Tricorn protease homolog (BT_1408), Bacteroides thetaiotaomicron

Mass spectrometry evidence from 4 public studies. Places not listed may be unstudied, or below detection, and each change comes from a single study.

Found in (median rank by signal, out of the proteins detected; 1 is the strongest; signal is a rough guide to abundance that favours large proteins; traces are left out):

cultured cells: rank 720 of 2000 (3 studies, 380 to 790)
cultured cells (Bacteroides thetaiotaomicron with Agathobacter rectalis): rank 990 of 2000 (1 study)

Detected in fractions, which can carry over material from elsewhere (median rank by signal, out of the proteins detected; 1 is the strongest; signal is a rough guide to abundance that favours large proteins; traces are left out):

cultured cells, membranes: rank 720 of 3200 (1 study)

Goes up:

whole cells of Bacteroides thetaiotaomicron VPI-5482 | rokA deletion in ppGpp0 background vs ppGpp0 alone | 1.7-fold (n=6)